# Tent5a (polynucleotide adenylyltransferase), Rattus norvegicus [D3ZH34]

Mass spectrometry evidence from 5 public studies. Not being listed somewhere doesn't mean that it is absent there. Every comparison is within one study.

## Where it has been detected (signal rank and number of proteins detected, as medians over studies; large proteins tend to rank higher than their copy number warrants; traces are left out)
- prostate  #1400 of 3900 (1 study)
- submandibular gland  #2100 of 4700 (1 study)
- neurointermediate lobe of pituitary  #3500 of 7000 (1 study)
- bone marrow mesenchymal stromal cells  #4600 of 7300 (1 study)

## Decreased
- 3D spheroid culture vs 2D monolayer culture, in primary cells from DMBA-induced mammary tumours of female Wistar rats, expanded in culture: 1.6-fold (n=5)